HexCer 18:1;O2/20:5

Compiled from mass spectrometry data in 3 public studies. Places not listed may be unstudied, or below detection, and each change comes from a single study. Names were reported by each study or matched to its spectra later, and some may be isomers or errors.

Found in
* T3M4 cells (Homo sapiens); 1 study
* liver (Mus musculus); 1 study
* liver tumor (Mus musculus); 1 study

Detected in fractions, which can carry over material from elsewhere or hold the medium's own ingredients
* SH-SY5Y cells, endolysosomes (Homo sapiens); 1 study